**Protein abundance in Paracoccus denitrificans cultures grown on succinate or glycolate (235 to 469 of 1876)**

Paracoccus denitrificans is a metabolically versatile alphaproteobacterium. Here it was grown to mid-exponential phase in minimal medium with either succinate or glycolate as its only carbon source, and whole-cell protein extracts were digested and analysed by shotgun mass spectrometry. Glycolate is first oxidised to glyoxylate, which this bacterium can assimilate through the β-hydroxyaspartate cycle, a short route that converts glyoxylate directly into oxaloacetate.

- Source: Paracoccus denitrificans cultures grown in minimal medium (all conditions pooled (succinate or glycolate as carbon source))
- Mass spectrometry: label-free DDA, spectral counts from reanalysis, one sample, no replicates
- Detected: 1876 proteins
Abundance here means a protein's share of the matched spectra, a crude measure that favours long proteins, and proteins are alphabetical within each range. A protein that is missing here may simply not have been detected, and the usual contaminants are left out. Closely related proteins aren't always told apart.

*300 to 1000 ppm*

| gene | description |
| --- | --- |
| accA | Acetyl-coenzyme A carboxylase carboxyl transferase subunit alpha |
| acsA | Acetyl-coenzyme A synthetase |
| ade | Adenine deaminase |
| aroB | 3-dehydroquinate synthase |
| atpC | ATP synthase epsilon chain |
| atpF | ATP synthase subunit b |
| bamD | Outer membrane protein assembly factor BamD |
| bioB2 | Biotin synthase 2 |
| clpX | ATP-dependent Clp protease ATP-binding subunit ClpX |
| coaBC | Coenzyme A biosynthesis bifunctional protein CoaBC |
| dapA | 4-hydroxy-tetrahydrodipicolinate synthase |
| dapB | 4-hydroxy-tetrahydrodipicolinate reductase |
| dapD | 2,3,4,5-tetrahydropyridine-2,6-dicarboxylate N-succinyltransferase |
| dnaA | Chromosomal replication initiator protein DnaA |
| dnaX | DNA polymerase III subunit gamma/tau |
| efp | Elongation factor P |
| folD2 | Bifunctional protein FolD 2 |
| frr | Ribosome-recycling factor |
| gatA | Glutamyl-tRNA(Gln) amidotransferase subunit A |
| gatB | Aspartyl/glutamyl-tRNA(Asn/Gln) amidotransferase subunit B |
| glmM | Phosphoglucosamine mutase |
| glmU | Bifunctional protein GlmU |
| gltX2 | Glutamate--tRNA ligase 2 |
| greA | Transcription elongation factor GreA |
| hemC | Porphobilinogen deaminase |
| hemE | Uroporphyrinogen decarboxylase |
| hisA | 1-(5-phosphoribosyl)-5-[(5-phosphoribosylamino)methylideneamino] imidazole-4-carboxamide isomerase |
| hisC | Histidinol-phosphate aminotransferase |
| hisD | Histidinol dehydrogenase |
| hisS | Histidine--tRNA ligase |
| hpa/tpa | Hypotaurine/taurine--pyruvate aminotransferase |
| hrcA | Heat-inducible transcription repressor HrcA |
| iolG | Inositol 2-dehydrogenase |
| katG | Catalase-peroxidase |
| leuD | 3-isopropylmalate dehydratase small subunit |
| lptD | LPS-assembly protein LptD |
| lysA | Diaminopimelate decarboxylase |
| metK | S-adenosylmethionine synthase |
| metZ | O-succinylhomoserine sulfhydrylase |
| mreB | Cell shape-determining protein MreB |
| murA | UDP-N-acetylglucosamine 1-carboxyvinyltransferase |
| murC | UDP-N-acetylmuramate--L-alanine ligase |
| murE | UDP-N-acetylmuramoyl-L-alanyl-D-glutamate--2,6-diaminopimelate ligase |
| nusB | Transcription antitermination protein NusB |
| nusG | Transcription termination/antitermination protein NusG |
| obg | GTPase Obg |
| parC | DNA topoisomerase 4 subunit A |
| parE | DNA topoisomerase 4 subunit B |
| Pden_0007 | ParB-like partition protein |
| Pden_0016 | S-(hydroxymethyl)glutathione dehydrogenase |
| Pden_0035 | Aminopyrimidine aminohydrolase |
| Pden_0036 | NlpA lipoprotein |
| Pden_0038 | Thiamine-phosphate diphosphorylase |
| Pden_0072 | CHAD domain containing protein |
| Pden_0073 | Cobyrinic acid a,c-diamide synthase |
| Pden_0088 | Flagellin modification protein FlmD |
| Pden_0424 | Tetratricopeptide TPR_2 repeat protein |
| Pden_0425 | Electron transfer flavoprotein-ubiquinone oxidoreductase |
| Pden_0431 | Lipoprotein |
| Pden_0434 | 3-methylmercaptopropionyl-CoA dehydrogenase |
| Pden_0490 | Glutamate synthase (NADPH) small subunit |
| Pden_0492 | NAD-dependent epimerase/dehydratase |
| Pden_0522 | ErfK/YbiS/YcfS/YnhG family protein |
| Pden_0548 | ATPase associated with various cellular activities, AAA_5 |
| Pden_0572 | Succinate dehydrogenase iron-sulfur subunit |
| Pden_0626 | OmpA/MotB domain protein |
| Pden_0648 | cysteine-S-conjugate beta-lyase |
| Pden_0798 | Probable branched-chain-amino-acid aminotransferase |
| Pden_0807 | ErfK/YbiS/YcfS/YnhG family protein |
| Pden_0863 | phosphoenolpyruvate--protein phosphotransferase |
| Pden_0927 | Deoxyguanosinetriphosphate triphosphohydrolase-like protein |
| Pden_1245 | 2-dehydro-3-deoxy-phosphogluconate aldolase |
| Pden_1248 | Extracellular solute-binding protein, family 5 |
| Pden_1271 | Biotin carboxylase |
| Pden_1272 | Biotin carboxyl carrier protein of acetyl-CoA carboxylase |
| Pden_1303 | Ppx/GppA phosphatase |
| Pden_1314 | Glucans biosynthesis protein G |
| Pden_1346 | Methylisocitrate lyase |
| Pden_1347 | Citrate synthase |
| Pden_1348 | 2-methylcitrate dehydratase |
| Pden_1354 | DUF1852 domain-containing protein |
| Pden_1380 | Helicase HerA-like C-terminal domain-containing protein |
| Pden_1382 | Probable periplasmic serine endoprotease DegP-like |
| Pden_1384 | Vitamin B12-dependent ribonucleotide reductase |
| Pden_1392 | Glutaredoxin |
| Pden_1649 | 3-hydroxyacyl-[acyl-carrier-protein] dehydratase FabA |
| Pden_1650 | 3-oxoacyl-[acyl-carrier-protein] synthase 1 |
| Pden_1651 | Enoyl-[acyl-carrier-protein] reductase |
| Pden_1652 | Hydrolase or acyltransferase |
| Pden_1743 | DEAD/DEAH box helicase domain protein |
| Pden_1748 | MltA-interacting MipA family protein |
| Pden_1752 | coproporphyrinogen oxidase |
| Pden_1757 | Serine-type D-Ala-D-Ala carboxypeptidase |
| Pden_1769 | 3-oxoacyl-[acyl-carrier-protein] reductase |
| Pden_1770 | Malonyl CoA-acyl carrier protein transacylase |
| Pden_1780 | Efflux transporter, RND family, MFP subunit |
| Pden_1807 | Extracellular solute-binding protein, family 5 |
| Pden_1823 | Peptidase M20 |
| Pden_1825 | Transcriptional regulator, CarD family |
| Pden_1828 | Helicase domain protein |
| Pden_1830 | Sterol-binding domain protein |
| Pden_1832 | Oligoendopeptidase, pepF/M3 family |
| Pden_1905 | Probable transcriptional regulatory protein Pden_1905 |
| Pden_1917 | Peptidyl-prolyl cis-trans isomerase |
| Pden_1933 | O-acetylhomoserine sulfhydrolase |
| Pden_1935 | Methionine synthase |
| Pden_1941 | Glyoxylate reductase |
| Pden_2027 | 3-oxoacyl-[acyl-carrier-protein] reductase |
| Pden_2031 | Octaprenyl diphosphate synthase |
| Pden_2046 | TonB-dependent receptor |
| Pden_2088 | Endonuclease |
| Pden_2143 | serine-type D-Ala-D-Ala carboxypeptidase |
| Pden_2152 | Extracellular solute-binding protein, family 1 |
| Pden_2169 | Acetolactate synthase |
| Pden_2170 | Acetolactate synthase small subunit |
| Pden_2185 | Glycoside hydrolase, family 25 |
| Pden_2187 | D-lactate dehydrogenase (cytochrome) |
| Pden_2193 | Peptidase M24 |
| Pden_2196 | D-isomer specific 2-hydroxyacid dehydrogenase, NAD-binding protein |
| Pden_2228 | Beta-lactamase domain protein |
| Pden_2243 | NADH-quinone oxidoreductase subunit F |
| Pden_2264 | Glutathione S-transferase, N-terminal domain |
| Pden_2276 | Pyruvate kinase |
| Pden_2297 | UTP--glucose-1-phosphate uridylyltransferase |
| Pden_2321 | ornithine decarboxylase |
| Pden_2325 | Glutathione-dependent peroxiredoxin |
| Pden_2348 | aminomethyltransferase |
| Pden_2349 | Short-chain dehydrogenase/reductase SDR |
| Pden_2371 | Thioredoxin domain |
| Pden_2372 | Exodeoxyribonuclease III Xth |
| Pden_2393 | 6-phosphogluconate dehydrogenase, decarboxylating |
| Pden_2425 | Ancillary SecYEG translocon subunit/Cell division coordinator CpoB TPR domain-containing protein |
| Pden_2500 | DUF484 family protein |
| Pden_2504 | Invasion associated locus B family protein |
| Pden_2508 | Carboxyl-terminal protease |
| Pden_2510 | Lytic murein transglycosylase |
| Pden_2532 | Cobaltochelatase CobN subunit |
| Pden_2534 | Precorrin-8X methylmutase |
| Pden_2551 | Electron transfer flavoprotein subunit alpha |
| Pden_2554 | Dihydroorotase |
| Pden_2566 | ATP-binding protein |
| Pden_2673 | DNA translocase FtsK |
| Pden_2720 | Fmu (Sun) domain protein |
| Pden_2726 | Protein-L-isoaspartate O-methyltransferase |
| Pden_2727 | Type I secretion outer membrane protein, TolC family |
| Pden_2729 | Peptidase M23B |
| Pden_2736 | Endoribonuclease L-PSP |
| Pden_2782 | Histone family protein nucleoid-structuring protein H-NS |
| Pden_2786 | Import inner membrane translocase, subunit Tim44 |
| Pden_2793 | Thioredoxin |
| Pden_2822 | Response regulator receiver protein |
| Pden_2839 | DUF306 domain-containing protein |
| Pden_2845 | Glutamate--cysteine ligase |
| Pden_2862 | DUF1476 domain-containing protein |
| Pden_2871 | 3-hydroxyacyl-CoA dehydrogenase |
| Pden_2882 | 5'-Nucleotidase domain protein |
| Pden_2956 | Carboxynorspermidine/carboxyspermidine decarboxylase |
| Pden_2964 | Two component, sigma54 specific, transcriptional regulator, Fis family |
| Pden_3029 | TonB-dependent siderophore receptor |
| Pden_3216 | Tartronate semialdehyde reductase |
| Pden_3229 | FAS1-like dehydratase domain-containing protein |
| Pden_3553 | NAD-dependent epimerase/dehydratase |
| Pden_3670 | Protein HflK |
| Pden_3671 | Protease FtsH subunit HflC |
| Pden_3673 | Aminopyrimidine aminohydrolase |
| Pden_3678 | Homoserine dehydrogenase |
| Pden_3684 | propionyl-CoA carboxylase |
| Pden_3692 | PhoH-like protein |
| Pden_3700 | Metal-dependent carboxypeptidase |
| Pden_3714 | Short-chain dehydrogenase/reductase SDR |
| Pden_3785 | Propionate 3-nitronate monooxygenase |
| Pden_3812 | ATP-dependent Clp protease, ATP-binding subunit clpA |
| Pden_3931 | Amino acid/amide ABC transporter ATP-binding protein 1, HAAT family |
| Pden_3963 | Cysteine desulfurase |
| Pden_3970 | Cysteine desulfurase |
| Pden_3984 | Aminotransferase |
| Pden_4062 | Citramalate synthase |
| Pden_4308 | Lipoprotein, YaeC family |
| Pden_4314 | Peptidase M16 domain protein |
| Pden_4321 | Cytochrome c oxidase subunit 2 |
| Pden_4366 | DEAD/DEAH box helicase domain protein |
| Pden_4378 | Ribonucleoside-diphosphate reductase subunit beta |
| Pden_4423 | phosphoglucomutase (alpha-D-glucose-1,6-bisphosphate-dependent) |
| Pden_4430 | Probable nicotinate-nucleotide pyrophosphorylase [carboxylating] |
| Pden_4444 | YncI copper-binding domain-containing protein |
| Pden_4462 | Glutamine synthetase |
| Pden_4469 | Replicative DNA helicase |
| Pden_4479 | methylmalonate-semialdehyde dehydrogenase (CoA acylating) |
| Pden_4513 | enoyl-CoA hydratase |
| Pden_4521 | DUF2125 domain-containing protein |
| Pden_4673 | Band 7 protein |
| Pden_4683 | 3-oxoacid CoA-transferase, A subunit |
| Pden_4745 | Sel1 domain protein repeat-containing protein |
| Pden_4791 | Phospho-2-dehydro-3-deoxyheptonate aldolase |
| Pden_5036 | ParB-like partition protein |
| Pden_5095 | Amino acid/amide ABC transporter substrate-binding protein, HAAT family |
| pgk | Phosphoglycerate kinase |
| prfB | Peptide chain release factor 2 |
| prfC | Peptide chain release factor 3 |
| prmA | Ribosomal protein L11 methyltransferase |
| proA | Gamma-glutamyl phosphate reductase |
| prs | Ribose-phosphate pyrophosphokinase |
| purD | Phosphoribosylamine--glycine ligase |
| purK | N5-carboxyaminoimidazole ribonucleotide synthase |
| purQ | Phosphoribosylformylglycinamidine synthase subunit PurQ |
| purU | Formyltetrahydrofolate deformylase |
| pyrB | Aspartate carbamoyltransferase catalytic subunit |
| pyrE | Orotate phosphoribosyltransferase |
| pyrF | Orotidine 5'-phosphate decarboxylase |
| pyrH | Uridylate kinase |
| rlmN | Dual-specificity RNA methyltransferase RlmN |
| rnd | Ribonuclease D |
| rplR | Large ribosomal subunit protein uL18 |
| rplT | Large ribosomal subunit protein bL20 |
| rplX | Large ribosomal subunit protein uL24 |
| rpmC | Large ribosomal subunit protein uL29 |
| rpmD | Large ribosomal subunit protein uL30 |
| rpmF | Large ribosomal subunit protein bL32 |
| rpmI | Large ribosomal subunit protein bL35 |
| rpoZ | DNA-directed RNA polymerase subunit omega |
| rpsL | Small ribosomal subunit protein uS12 |
| rpsP | Small ribosomal subunit protein bS16 |
| rpsR | Small ribosomal subunit protein bS18 |
| rpsT | Small ribosomal subunit protein bS20 |
| serS | Serine--tRNA ligase |
| thiG | Thiazole synthase |
| thyX | Flavin-dependent thymidylate synthase |
| tolB | Tol-Pal system protein TolB |
| tpiA | Triosephosphate isomerase |
| trpE | Anthranilate synthase component 1 |
| trpS | Tryptophan--tRNA ligase |
| tyrS | Tyrosine--tRNA ligase |
| upp | Uracil phosphoribosyltransferase |
| uvrA | UvrABC system protein A |
| ychF | Ribosome-binding ATPase YchF |